# Golga5 (Golgin subfamily A member 5) in Mus musculus [Q9QYE6] (entries 1 to 154 of 309)

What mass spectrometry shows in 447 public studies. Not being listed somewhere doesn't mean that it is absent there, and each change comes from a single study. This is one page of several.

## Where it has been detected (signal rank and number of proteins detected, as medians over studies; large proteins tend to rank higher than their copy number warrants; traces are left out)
colon epithelium (Mus musculus with Citrobacter rodentium); #340 of 6300 (1 study)
colon epithelial cells; #660 of 5800 (4 studies, 510 to 820)
Th17 cells; #730 of 6000 (1 study)
B16-F10 cells; #950 of 7400 (1 study)
sublingual gland; #710 of 3900 (1 study)
N9 microglia; #930 of 6300 (1 study)
spermatocytes; #1000 of 7000 (1 study)
late 2-cell embryo; #950 of 5200 (2 studies, 860 to 1000)
B16 cells; #990 of 5600 (1 study)
spermatogonia; #1000 of 5900 (2 studies, 1000 to 1100)
round spermatids; #1100 of 6100 (2 studies, 790 to 1400)
gastric epithelial cells; #960 of 4400 (1 study)
4-cell embryo; #940 of 3600 (2 studies, 880 to 1000)
late 1-cell embryo; #1100 of 5200 (2 studies, 1000 to 1300)
pancreatic islets; #1200 of 5900 (5 studies, 880 to 1700)
activated CD4+ T cells; #1100 of 4600 (2 studies, 720 to 1500)
Paneth cells (Mus musculus with Salmonella enterica); #1100 of 4600 (1 study)
KP-1 cells; #980 of 3600 (1 study)
MH22a cells; #1300 of 6300 (1 study)
submandibular gland; #1100 of 3900 (1 study)
fibroblasts; #1400 of 6400 (2 studies, 920 to 1900)
Paneth cells; #1200 of 4600 (1 study)
visceral adipose tissue; #1400 of 6400 (2 studies, 1100 to 1700)
sperm; #1200 of 4200 (3 studies, 1100 to 2000)
forebrain; #1600 of 7600 (1 study)
KPK cells; #1100 of 3700 (1 study)
cardiac endothelial cells; #850 of 2100 (1 study)
intestinal crypts; #1200 of 3800 (2 studies, 1000 to 1300)
diaphragm; #1500 of 6100 (1 study)
8-cell embryo; #1200 of 3900 (2 studies, 1100 to 1300)
MII oocytes; #1400 of 5200 (3 studies, 1200 to 1500)
subcutaneous adipose tissue; #1500 of 6200 (2 studies, 1200 to 1800)
2-cell embryo; #910 of 2200 (1 study)
podocytes; #1400 of 5500 (2 studies, 1300 to 1500)
E0771 cells; #1500 of 6000 (1 study)
pancreatic cancer organoids; #1400 of 5100 (1 study)
C2C12 myotubes; #1500 of 5400 (2 studies, 1300 to 1700)
Neuro-2a cells; #1700 of 6900 (3 studies, 850 to 3000)
somites; #1800 of 7500 (1 study)
glomerular endothelial cells; #1300 of 4000 (1 study)
small intestine epithelium; #1500 of 4900 (1 study)
TtT/GF cells; #930 of 2000 (1 study)
MutuDC cells; #1700 of 6400 (1 study)
lung fibroblasts; #1800 of 7100 (1 study)
intestinal epithelial cells; #1800 of 7300 (1 study)
1-cell embryo; #1100 of 2500 (1 study)
glomeruli; #2200 of 9700 (1 study)
anterior presomitic mesoderm; #2000 of 7500 (1 study)
spinal cord stem cell cultures; #1600 of 4900 (1 study)
morula; #1300 of 3300 (3 studies, 910 to 2100)
LLC cells; #1700 of 5500 (1 study)
posterior presomitic mesoderm; #2000 of 7400 (1 study)
proximal colon; #1800 of 5900 (1 study)
lung neutrophils; #1500 of 4000 (2 studies, 1000 to 1900)
pericytes; #1700 of 5000 (1 study)
calvarial osteoblasts; #1600 of 4800 (1 study)
MIN6 cells; #1800 of 5600 (2 studies, 1500 to 2200)
retina; #1900 of 5900 (6 studies, 900 to 4100)
astrocytes; #2000 of 6800 (2 studies, 1700 to 2400)
liver sinusoidal endothelial cells; #2000 of 6500 (1 study)
kidney glomerulus; #2300 of 8800 (1 study)
kidney abscess (Mus musculus with Staphylococcus aureus); #1200 of 2100 (1 study)
hepatocytes; #2000 of 6600 (3 studies, 1600 to 2200)
macrophages; #1900 of 5500 (2 studies, 1800 to 2000)
pancreas; #2100 of 7000 (3 studies, 1100 to 2500)
Th2 cells; #2200 of 7200 (2 studies, 1900 to 2400)
lacrimal gland; #980 of 1500 (1 study)
pulmonary artery smooth muscle cells; #1200 of 2200 (1 study)
intestine; #2300 of 7600 (3 studies, 1900 to 2500)
tenocytes; #2000 of 6200 (1 study)
testis; #1900 of 5500 (8 studies, middle half 910 to 2200)
B cells; #2000 of 6000 (3 studies, 1200 to 2500)
activated B cells; #2300 of 7800 (2 studies, 1600 to 3000)
mesangial cells; #1600 of 3500 (1 study)
cecal submucosal edema; #1200 of 2100 (1 study)
cortical neurons (Mus musculus with West Nile virus); #1900 of 4800 (1 study)
lymph node T cells; #2300 of 7000 (1 study)
GT1-7 cells; #1700 of 3700 (1 study)
bone marrow-derived macrophages; #2200 of 6200 (7 studies, 830 to 3300)
left atrium; #2000 of 5300 (2 studies, 1700 to 2300)
distal colon; #2100 of 6000 (1 study)
right atrium; #2100 of 5500 (2 studies, 1700 to 2400)
forebrain excitatory neurons; #1900 of 4700 (1 study)
Ba/F3 cells; #2100 of 5300 (2 studies, 1800 to 2300)
brown adipose tissue; #2200 of 6000 (3 studies, 1700 to 2800)
NIH-3T3 cells; #2100 of 5700 (5 studies, 1400 to 2900)
heart left ventricle; #2000 of 5000 (3 studies, 1500 to 2100)
abscess interface (Mus musculus with Staphylococcus aureus); #1300 of 2200 (1 study)
spleen B cells; #2200 of 5900 (2 studies, 1900 to 2500)
oocytes and preimplantation embryos; #1500 of 2600 (1 study)
embryo; #2100 of 5400 (2 studies, 1300 to 2900)
RAW264.7 cells; #2100 of 5100 (4 studies, 430 to 3500)
colon (Mus musculus with Citrobacter rodentium); #2000 of 4700 (1 study)
microglia; #2200 of 6000 (9 studies, middle half 2100 to 2700)
embryonic fibroblasts; #2400 of 6500 (18 studies, middle half 1800 to 2900)
peritoneal exudate cells; #2000 of 4700 (1 study)
splenic red pulp macrophages; #2400 of 6400 (1 study)
pancreatic epithelial cells; #2200 of 5400 (1 study)
bone marrow inflammatory monocytes; #2400 of 6700 (1 study)
CGR8 cells; #2300 of 6000 (1 study)
aorta; #2100 of 4600 (2 studies, 1200 to 2900)
cytotoxic T cells; #2500 of 6600 (5 studies, 2200 to 3100)
blood progenitor cells; #2800 of 8300 (1 study)
liver endothelial cells; #2000 of 4100 (1 study)
large intestine; #2600 of 7300 (1 study)
liver-recruited macrophages; #2100 of 4600 (1 study)
naive CD4+ T cells; #2000 of 4200 (2 studies, 1600 to 2400)
colon; #2400 of 6100 (6 studies, 1800 to 5300)
AML cells; #2300 of 5600 (1 study)
skin fibroblasts; #2300 of 5400 (1 study)
liver; #2400 of 5600 (45 studies, middle half 1900 to 3300)
bone marrow monocytes; #2000 of 4100 (1 study)
ML-1 cells; #2600 of 7000 (1 study)
brain endothelial cells; #2200 of 4900 (4 studies, 560 to 3400)
cardiac outflow tract; #2500 of 6200 (1 study)
full-grown oocytes; #2000 of 3800 (2 studies, 1900 to 2100)
mast cells; #2600 of 6600 (1 study)
peritoneal mast cells; #2200 of 4700 (1 study)
hepatoma cells; #3000 of 8600 (1 study)
spinal cord macrophages; #3000 of 8400 (1 study)
blastocyst; #2200 of 4400 (3 studies, 1800 to 2300)
peritoneal macrophages; #2700 of 6800 (1 study)
leukemia stem cells; #2600 of 6100 (2 studies, 1600 to 3600)
thalamus; #3100 of 8800 (1 study)
heart; #2400 of 5500 (9 studies, middle half 2000 to 3300)
right ventricle; #2300 of 4900 (2 studies, 2000 to 2600)
cultured microglia; #2800 of 7000 (1 study)
blood basophils; #2000 of 3700 (1 study)
dorsal root ganglion; #3000 of 7900 (3 studies, 1700 to 3200)
glomerulus; #2600 of 6100 (3 studies, 2300 to 2800)
ileum; #2600 of 6100 (1 study)
immortalized macrophages; #2000 of 3400 (2 studies, 1100 to 2900)
embryo head; #2900 of 7400 (1 study)
pancreatic cancer cells; #2900 of 7100 (1 study)
bEnd.3 cells; #2500 of 5300 (2 studies, 1900 to 3100)
mIMCD-3 cells; #2400 of 5100 (2 studies, 2000 to 2800)
stomach; #3000 of 7700 (3 studies, 2800 to 3600)
osteoclasts; #2000 of 3400 (1 study)
skeletal muscle; #3000 of 7500 (2 studies)
neural stem cells; #2800 of 6500 (2 studies, 2000 to 3600)
T cells; #2700 of 6100 (3 studies, 2400 to 3300)
lung; #2800 of 6300 (14 studies, middle half 1900 to 4000)
oocytes; #2100 of 3600 (4 studies, 630 to 2600)
cortical neurons; #2700 of 6000 (5 studies, 1700 to 3500)
forepaw; #2100 of 3500 (1 study)
Hoxb8-derived macrophages; #2500 of 5100 (2 studies, 2400 to 2600)
embryonic cerebral cortex; #2800 of 6200 (2 studies, 1900 to 3700)
BV-2 cells; #2800 of 6200 (3 studies, 1900 to 2900)
C2C12 cells; #2800 of 6100 (2 studies, 2600 to 3000)
soleus muscle; #2500 of 5000 (3 studies, 2500 to 2800)
alveolar type 2 cells; #2200 of 3700 (1 study)
J774A.1 cells; #2800 of 5900 (1 study)
neural retina; #2900 of 6200 (2 studies, 2500 to 3300)
mini-oocytes; #2900 of 6000 (1 study)